Mus musculus Top3a (DNA topoisomerase 3-alpha)

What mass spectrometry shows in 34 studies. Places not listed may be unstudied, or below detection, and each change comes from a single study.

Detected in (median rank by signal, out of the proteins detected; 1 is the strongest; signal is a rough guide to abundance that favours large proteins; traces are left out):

  NSC-34 cells  #2300 of 6300 (1 study)
  spermatocytes  #2500 of 7000 (1 study)
  Hepa 1-6 cells  #2800 of 7800 (1 study)
  spermatogonia  #2800 of 5900 (2 studies)
  IMG microglial cells  #3400 of 8100 (1 study)
  round spermatids  #3300 of 7000 (1 study)
  heart  #3100 of 6200 (2 studies, 3100 to 3200)
  bone marrow inflammatory monocytes  #3300 of 6700 (1 study)
  immortalized bone marrow-derived macrophages  #3300 of 5100 (1 study)
  E0771 cells  #3700 of 6000 (1 study)
  embryonic stem cells  #4100 of 7200 (7 studies, 1600 to 5500)
  lymph node T cells  #4000 of 7000 (1 study)
  bone marrow-derived macrophages  #4300 of 7800 (1 study)
  BV-2 cells  #4000 of 6100 (2 studies)
  anterior presomitic mesoderm  #4700 of 7800 (1 study)
  B cells  #4600 of 7500 (1 study)
  Th2 cells  #4600 of 7100 (1 study)
  posterior presomitic mesoderm  #4800 of 7800 (1 study)
  blood progenitor cells  #5200 of 8300 (1 study)
  pluripotent stem cells  #4800 of 7000 (1 study)
  somites  #5100 of 7800 (1 study)
  CD8+ T cells  #5200 of 7800 (2 studies, 4900 to 5500)

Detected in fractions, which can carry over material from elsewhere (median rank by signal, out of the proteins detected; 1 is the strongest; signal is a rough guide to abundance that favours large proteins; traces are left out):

  embryonic stem cells, chromatin  #2000 of 7900 (1 study)

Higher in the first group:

  anti-CD40 + IL-4 (40 h) vs naive, in B cells purified from lymph nodes of adult C57BL/6 mice: 1.7× (n=3)
  anti-IgM + anti-CD40 + IL-4 (40 h) vs naive, in B cells purified from lymph nodes of adult C57BL/6 mice: 1.7× (n=3)
  anti-IgM + IL-4 (40 h) vs naive, in B cells purified from lymph nodes of adult C57BL/6 mice: 2× (n=3)
  late G1 (high phospho-Rb) vs G0/early G1 (low phospho-Rb), in activated OT-1 CD8 T cells expanded in culture from mouse lymph nodes, fixed and sorted by cell cycle phase: 1.6× (n=3)
  CD3/CD28 stimulation for 48 h vs not stimulated, Foxk1 knockout, in CD8+ T cells from wild-type mice: 1.7× (n=4)
  Lrrc58 siRNA A vs scramble siRNA, in primary hepatocytes isolated from mouse liver, cultured: 3.5× (n=5)
  Lrrc58 siRNA B vs scramble siRNA, in primary hepatocytes isolated from mouse liver, cultured: 2× (n=5)
  osmotic stress (sucrose 450 mosm/L, 24 h) vs control medium, both mock transfected, in mouse embryonic fibroblast (MEF) cells: 2.1× (n=5)
  osmotic stress (sucrose 450 mosm/L, 24 h) vs control medium, both Bpgm knockdown, in mouse embryonic fibroblast (MEF) cells: 2.3× (n=5)

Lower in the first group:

  activated vs naive, in primary B cells from mouse lymph nodes: 3.6× (n=3)
  TLR9 ligand added vs none, in wild-type B cells stimulated with anti-IgM and anti-CD40, in splenic CD23+ B cells from mice, purified and stimulated in vitro: 1.3× (n=4)
  72 h of epiblast-like cell induction vs untreated, in mouse embryonic stem cells (E14TG2a) differentiated towards epiblast-like cells: 1.6× (n=4)
  round spermatids vs late diplotene spermatocytes, in sorted male germ cells from mouse testis: 2× (n=3)